Rho guanine nucleotide exchange factor 15 (Arhgef15), Mus musculus [Q5FWH6]

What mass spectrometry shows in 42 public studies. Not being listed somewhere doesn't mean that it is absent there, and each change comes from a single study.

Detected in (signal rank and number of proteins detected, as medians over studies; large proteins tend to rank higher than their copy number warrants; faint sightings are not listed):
  liver endothelial cells | #540 of 4100 (1 study)
  liver sinusoidal endothelial cells | #1200 of 6500 (1 study)
  glomerular endothelial cells | #990 of 4000 (1 study)
  kidney glomerulus | #1700 of 8800 (1 study)
  glomeruli | #1800 of 9700 (1 study)
  fetal liver HSPCs | #1500 of 3800 (1 study)
  bEnd.3 cells | #2000 of 5300 (2 studies, 1900 to 2000)
  adipose tissue | #2500 of 6500 (1 study)
  brain endothelial cells | #2500 of 6400 (2 studies, 2500 to 2600)
  glomerulus | #2700 of 6200 (4 studies, 1500 to 4000)
  cardiomyocytes | #2900 of 5800 (2 studies, 2500 to 3300)
  small intestine | #2900 of 5200 (1 study)
  lung | #3300 of 6400 (12 studies, middle half 2900 to 3700)
  heart | #3300 of 5900 (1 study)
  left ventricle | #3100 of 5100 (2 studies, 2300 to 3900)
  soleus muscle | #3100 of 4900 (2 studies)
  kidney | #4400 of 8300 (2 studies, 1900 to 6900)
  liver | #5200 of 11000 (1 study)
  brown adipose tissue | #4600 of 7000 (2 studies, 4200 to 5100)
  forebrain | #5200 of 7600 (1 study)
  subcutaneous adipose tissue | #5700 of 8700 (1 study)
  visceral adipose tissue | #6000 of 8700 (1 study)

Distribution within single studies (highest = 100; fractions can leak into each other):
  glomerular endothelial cells 100, mesangial cells 9
  liver 100, kidney 45, brain 33

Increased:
  4 weeks vs 1 week of age [brain of C57BL/6J mice]: 5.4-fold (n=9)
  high-fat diet, L-NAME and chronic hypoxia vs standard chow diet [left ventricle of adult mice]: 1.8-fold (n=5)
  chronic hypoxia vs standard chow diet (normoxia) [right ventricle of adult mice]: 1.7-fold (n=4)
  4 weeks vs 1 week of age [spleen of C57BL/6J mice]: 1.9-fold (n=10)

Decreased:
  DSS colitis day 10 vs healthy [decellularized extracellular matrix of colon from mice]: 1.6-fold (n=5)
  bleomycin-induced fibrosis at day 28 vs healthy day 0 [lung tissue of mice]: 1.5-fold (n=4)
  Pkp2 conditional knockout vs control [right ventricle of mice]: 1.8-fold (n=5)

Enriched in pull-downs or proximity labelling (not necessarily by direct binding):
  FZD4-BioID pull-down vs GFP-BioID pull-down [streptavidin pull-downs of V5-FZD4-BioID from mouse bEnd.3 brain endothelial cells vs streptavidin pull-downs of GFP-BioID from mouse bEnd.3 brain endothelial cells]: 5.3-fold (n=2)

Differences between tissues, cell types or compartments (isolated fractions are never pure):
  isolated brain endothelial cells vs full brain tissue [Mus musculus]: quantified only in Brain endothelial cells (n=4)
  liver vs brain [Mus musculus]: 3-fold higher (n=2)
  lung vs liver, ZT7 [Mus musculus nuclear extract]: 5.1-fold higher (n=3)
  lung vs liver, ZT10 [Mus musculus nuclear extract]: 6.6-fold higher (n=3)
  mesangial cells vs endothelial cells [Mus musculus]: 10-fold lower (n=5)
  podocytes vs endothelial cells [Mus musculus]: quantified only in endothelial (n=5)